C16h13orf46 Similar to human chromosome 13 open reading frame 46 in Rattus norvegicus

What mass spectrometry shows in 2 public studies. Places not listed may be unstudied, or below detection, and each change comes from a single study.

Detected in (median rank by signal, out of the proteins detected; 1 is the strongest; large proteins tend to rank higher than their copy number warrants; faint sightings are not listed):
testis | #1300 of 4400 (2 studies, 730 to 1800)

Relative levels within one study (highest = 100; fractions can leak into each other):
testis 100

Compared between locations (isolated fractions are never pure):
Rattus norvegicus; testis vs kidney: quantified only in testis (n=4)